nuoB, NADH-quinone oxidoreductase subunit B in Escherichia coli

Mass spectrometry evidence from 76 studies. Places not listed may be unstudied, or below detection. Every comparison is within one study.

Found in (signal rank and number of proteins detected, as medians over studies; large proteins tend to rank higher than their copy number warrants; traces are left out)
- cultured cells (Escherichia coli with Piromyces finnis) | #280 of 1600 (1 study)
- cultured cells (Escherichia coli with Escherichia phage hildybeyeler) | #420 of 2400 (1 study)
- cultured cells (Escherichia coli with Eggerthella lenta) | #320 of 1300 (1 study)
- cultured cells (Escherichia coli with Escherichia virus T7) | #500 of 2700 (1 study)
- cultured cells | #500 of 1700 (61 studies, middle half 340 to 660)
- adhered cells | #440 of 1000 (1 study)
- biofilm | #730 of 2100 (2 studies, 570 to 900)

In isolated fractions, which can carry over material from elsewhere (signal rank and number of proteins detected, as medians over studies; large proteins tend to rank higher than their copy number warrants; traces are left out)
- cultured cells, Tris/Triton X-100-soluble fraction | #70 of 820 (1 study)
- cultured cells, membrane vesicles, gradient fraction 4 | #120 of 2000 (1 study)
- cultured cells, membrane vesicles, gradient fraction 5 | #140 of 2000 (1 study)
- cultured cells, membrane vesicles, gradient fraction 3 | #150 of 1600 (1 study)
- cultured cells, insoluble fraction | #180 of 2000 (2 studies)
- cultured cells, outer membrane | #81 of 400 (1 study)
- cultured cells, membrane vesicles, gradient fraction 6 | #200 of 2000 (1 study)
- cultured cells, membranes | #180 of 1600 (2 studies, 170 to 200)
- cultured cells, inclusion bodies | #160 of 1100 (1 study)
- cultured cells, membrane vesicles, gradient fraction 7 | #260 of 2000 (1 study)
- cultured cells, membrane vesicles, gradient fraction 11 | #280 of 1900 (1 study)
- cultured cells, membrane vesicles, gradient fraction 8 | #360 of 2000 (1 study)
- cultured cells, soluble high molecular weight fraction | #490 of 1800 (1 study)

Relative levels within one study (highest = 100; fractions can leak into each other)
- fractions of cultured cells: membrane vesicles, gradient fraction 4 100, membrane vesicles, gradient fraction 3 83, membrane vesicles, gradient fraction 5 82, membrane vesicles, gradient fraction 2 65, down to membrane vesicles 31
- fractions of cultured cells: Tris/Triton X-100-soluble fraction 100, Tris/SDS-soluble fraction 13, Tris-soluble fraction 1

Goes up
- dnaKJ and lon deletion vs wild type [Escherichia coli MG1655 cells grown in LB]: 1.6x (n=2)
- periplasmic hGH production (PhoA signal peptide) vs empty vector [Escherichia coli W3110 Δrha cells carrying a rhamnose-inducible expression vector, grown in LB]: 1.5x (n=3)
- exponential phase vs lag phase [Escherichia coli K-12 DH5α cells grown in M9LB medium]: 1.5x (n=3)
- nitroxoline-resistant mutant M10 vs wild type [Escherichia coli ATCC 25922 grown to early stationary phase in Mueller-Hinton broth]: 1.7x (n=4)
- tusA deletion vs wild type [Escherichia coli BW25113 cells grown anaerobically in LB with nitrate]: 1.7x (n=3)
- mnmA deletion vs wild type [Escherichia coli BW25113 cells grown anaerobically in LB with nitrate]: 1.7x (n=3)
- EPEC-1 TirAA infection (2 h) vs uninfected [human SNU-C5 colorectal cancer cells]: 16x (n=2)

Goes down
- norvaline added vs no addition, editing-deficient IleRS with clpB deletion [Escherichia coli K-12 cells]: 1.5x (n=4)
- nanopillar surface NW-850-5 vs smooth titanium control surface [Escherichia coli K12 cells recovered from titanium discs after 24 h]: 1.6x (n=3)
- fur deletion vs wild type, anaerobic growth [uropathogenic Escherichia coli CFT073 cells grown in MOPS glucose minimal medium]: 3x (n=3)
- fur deletion vs wild type, anaerobic growth [Escherichia coli K-12 MG1655 cells grown in MOPS glucose minimal medium]: 3.8x (n=3)
- fur deletion vs wild type, aerobic growth [Escherichia coli K-12 MG1655 cells grown in MOPS glucose minimal medium]: 4.7x (n=3)
- early stationary phase vs exponential phase [Escherichia coli K-12 DH5α cells grown in M9LB medium]: 2x (n=3)
- early stationary phase vs exponential phase [OOPS interphase (protein-RNA adducts) from UV-cross-linked Escherichia coli K-12 DH5α cells grown in M9LB medium]: 1.7x (n=3)
- hfq deletion vs wild type [Escherichia coli K-12 MG1655 cells grown in Gutnick minimal medium and nitrogen-starved for 24 h]: 1.6x (n=3)
- lon E240K suppressor vs rnpA49 parent, both at 40 C [Escherichia coli K-12 MG1655 cultures]: 1.3x (n=2)
- 2,2'-dipyridyl (iron chelation) vs no chelator, in tusA deletion [Escherichia coli BW25113 cells grown anaerobically in LB with nitrate]: 2.7x (n=3)
- Resc4 expression vs natural metC expression [soluble fraction of E. coli delta metC cells grown in minimal medium to stationary phase]: 1.5x (n=3)

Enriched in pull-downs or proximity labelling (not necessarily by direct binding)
- DXPS-ABP 1 adduct pull-down vs biotin control [pull-downs from Escherichia coli MG1655 lysate with immobilized DXPS-ABP 1 adducts]: 2.4x (n=3, technical repeats)

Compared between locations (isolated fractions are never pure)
- Tris/Triton X-100-soluble fraction vs Tris-soluble fraction [Escherichia coli K-12 MG1655 cells grown in LB to early stationary phase]: 210x higher (n=3)
- Tris/SDS-soluble fraction vs Tris-soluble fraction [Escherichia coli K-12 MG1655 cells grown in LB to early stationary phase]: 18x higher (n=3)